**NEO1 – Neogenin 1 in Sus scrofa**

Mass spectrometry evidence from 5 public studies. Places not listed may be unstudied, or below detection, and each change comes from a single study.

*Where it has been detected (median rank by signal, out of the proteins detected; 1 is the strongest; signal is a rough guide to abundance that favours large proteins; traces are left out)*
  cerebrospinal fluid: #210 of 740 (1 study)
  granulosa cells: #680 of 3100 (1 study)
  blood plasma: #420 of 1000 (1 study)
  cerebral cortex: #1900 of 4600 (1 study)
  caudate nucleus: #2500 of 5100 (1 study)
  lung: #3000 of 6100 (1 study)
  pituitary gland: #3800 of 6400 (1 study)